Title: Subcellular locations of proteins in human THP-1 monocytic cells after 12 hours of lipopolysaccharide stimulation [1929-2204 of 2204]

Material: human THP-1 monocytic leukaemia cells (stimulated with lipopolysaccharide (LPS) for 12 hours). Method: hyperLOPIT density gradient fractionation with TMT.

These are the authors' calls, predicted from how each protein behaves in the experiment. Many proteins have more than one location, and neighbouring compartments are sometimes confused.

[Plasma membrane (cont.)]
CD84; CD99; CDC42; CHMP5: UniProt's location: cytoplasm and cytosol; CHST11: UniProt's location: Golgi; CLIC4; CORO1C; CPNE2; CSF1R; CSNK1G2: UniProt's location: cytoplasm and cell cortex; CSRP1: UniProt's location: nucleus; CTNNA1; CYBRD1; DAB2: UniProt's location: cytoplasm and cytoplasmic vesicle; DDAH2: UniProt's location: cytoplasm and mitochondrion; DSG2; EHBP1L1: UniProt's location: endosome; EMB; EPB41L2; EPHB1; ERBIN; EVI2A; EVI2B.
EXOC8: UniProt's location: cytoplasm and perinuclear region; F11R; FCGR2A; FCHO2; FHOD1: UniProt's location: cytoplasm and cytoskeleton; FRMD8; FURIN; FZD6; GAS7: UniProt's location: cytoplasm; GGT1; GLIPR2: UniProt's location: Golgi; GNAI2; GNB1; GNB2; GNG10; GPR107; GPR84; GPRIN1; GSN; GYPC; HGS: UniProt's location: cytoplasm and early endosome membrane; HLA-A; HYCC1.
ICAM1; ICAM3; IGSF8; IL10RB; IL17RA; ILK; ITGA4; ITGA5; ITGAL; ITGAM; ITGAV; ITGB1; ITGB5; ITM2B; JUP; KCNN2; KRIT1; LAIR1; LASP1: UniProt's location: cytoplasm and cell cortex; LAT2; LGALS9; LILRB4; LIMD1.
LMO7; LPP; LSP1; MAP4K4: UniProt's location: cytoplasm; MBP: UniProt's location: myelin membrane and nucleus; MELTF; MFAP3; MICALL1: UniProt's location: recycling endosome membrane and late endosome membrane; MINK1: UniProt's location: cytoplasm and postsynaptic density; MSN; NAGPA: UniProt's location: Golgi; NCAM2; NF2: UniProt's location: cell projection and filopodium membrane; NHSL3; NRAS; P2RY8; PAG1; PAK4: UniProt's location: cytoplasm; PALM2AKAP2; PDCD10; PDLIM1: UniProt's location: cytoplasm and cytoskeleton; PDLIM2: UniProt's location: cytoplasm and nucleus; PDLIM4: UniProt's location: cytoplasm and cytoskeleton.
PECAM1; PHACTR4: UniProt's location: cytoplasm and cell projection; PIP4K2A; PIP4K2B; PIP5K1C; PKN2; PKP4; PLAUR; PLCB3: UniProt's location: cytoplasm and membrane; PLEK; PLP2; PLXNA1; PLXNB2; PPP1R16A; PPP1R18: UniProt's location: cytoplasm and cytoskeleton; PPP1R9B; PPP2R5E: UniProt's location: cytoplasm; PPP3CA; PRKAR2B; PSD4; PSEN2: UniProt's location: endoplasmic reticulum and Golgi; PTGER4; PTPRA.
PTPRC; PTPRF; PTPRJ; PTPRK; PVR; RAB6B: UniProt's location: Golgi and endoplasmic reticulum; RAC1; RALB; RALBP1; RECK; REEP3: UniProt's location: endoplasmic reticulum; REEP4: UniProt's location: endoplasmic reticulum; RFTN1; RGS14; RGS19; RHBDF1: UniProt's location: endoplasmic reticulum and Golgi; RHOA; RIPOR1: UniProt's location: cytoplasm and Golgi; RNF167; ROCK1; RP2; RRAS2; SDK1.
SEMA4A; SH3GL1: UniProt's location: cytoplasm and early endosome membrane; SIPA1: UniProt's location: nucleus and cytoplasm; SIRPA; SIRPB1; SLC12A6; SLC16A7; SLC1A5; SLC2A1; SLC2A5; SLC2A9; SLC38A2; SLC7A5; SNAP23; SNTB2; SNX11; SPG21: UniProt's location: cytoplasm and cytosol; SPRYD7; SPTBN1; SQSTM1: UniProt's location: cytoplasmic vesicle and autophagosome; SRGAP2; SRGN; STOM.
SVIP; TAOK1: UniProt's location: cytoplasm; TBC1D10A: UniProt's location: cell projection and microvillus; TBC1D10B; TBC1D24; THBD; TJAP1; TMC8: UniProt's location: endoplasmic reticulum and Golgi; TMEM51; TMEM87A; TNFRSF1B; TOLLIP: UniProt's location: cytoplasm and endosome; TOM1: UniProt's location: cytoplasm and endosome membrane; TPBG; TPRA1; TPRN: UniProt's location: cell projection and stereocilium; TRIP6; TSG101: UniProt's location: cytoplasm and early endosome membrane; TSPAN14; TYK2; USP32: UniProt's location: Golgi; WASF2; ZDHHC5.
ZNRF2; ZYX.

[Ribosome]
CCDC124; CNOT3; CNOT7; EDF1; EIF2A; FAU; FKBP3: UniProt's location: nucleus; LARP4B; LYAR; MTHFD1; OAS3; PRRC2A; RACK1; RPL10; RPL10A; RPL11; RPL12; RPL13; RPL13A; RPL14; RPL15.
RPL17; RPL18; RPL18A; RPL19; RPL21; RPL22; RPL23; RPL23A; RPL24; RPL27; RPL27A; RPL28; RPL29; RPL3; RPL30; RPL31; RPL32; RPL34; RPL35; RPL35A; RPL36.
RPL36A; RPL37; RPL37A; RPL38; RPL4; RPL5; RPL6; RPL7; RPL7A; RPL8; RPL9; RPLP0; RPLP2; RPS10; RPS11; RPS12; RPS13; RPS14; RPS15; RPS15A; RPS16.
RPS17; RPS18; RPS19; RPS2; RPS20; RPS21; RPS23; RPS25; RPS26; RPS27; RPS27A; RPS28; RPS29; RPS3; RPS3A; RPS4X; RPS4Y1; RPS5; RPS6; RPS7; RPS8.
RPS9; RPSA; SBDS; SERBP1; STAU1; ZC3H15.